## Oryza sativa Os03g0282900 protein (Os03g0282900)

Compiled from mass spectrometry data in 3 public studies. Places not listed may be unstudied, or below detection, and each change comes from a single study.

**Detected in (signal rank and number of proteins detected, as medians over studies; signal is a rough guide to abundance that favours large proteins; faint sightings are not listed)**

• cultured cells  #340 of 1900 (1 study)
• leaf  #1500 of 7700 (2 studies, 1300 to 1700)
• seed  #1700 of 6000 (1 study)